# dct-17 – DAF-16/FOXO Controlled, germline Tumor affecting in Caenorhabditis elegans [O02360]

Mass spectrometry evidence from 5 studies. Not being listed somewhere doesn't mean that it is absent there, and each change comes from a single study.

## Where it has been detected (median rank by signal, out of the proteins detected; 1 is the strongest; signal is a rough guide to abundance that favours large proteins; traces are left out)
* young adult [rank 2000 of 5400 (1 study)]
* whole body [rank 2200 of 4900 (2 studies, 1300 to 3100)]

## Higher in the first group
* UV-B (60 mJ/cm2, 6 h) vs mock treatment — whole L1 larvae of Caenorhabditis elegans (wild type N2) — 2x (n=5)
* UV-B (60 mJ/cm2, 6 h) vs mock treatment — whole L1 larvae of Caenorhabditis elegans lin-52(n771) mutants — 1.7x (n=5)
* adult day 12 vs adult day 2, both control RNAi — whole adult Caenorhabditis elegans worms fed E. coli HT115 — 2.1x (n=5)
* vhl-1(ok161) mutant vs wild type — young adult Caenorhabditis elegans worms — 13x (n=3)

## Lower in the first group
* day 5 vs day 1 of adulthood, wild type — whole adult C. elegans worms — 1.7x (n=4)
* cisplatin (300 ug/ml, 6 h) vs untreated, in sek-1 mutants — 1-day-old adult Caenorhabditis elegans sek-1 mutant worms — 1.6x (n=4)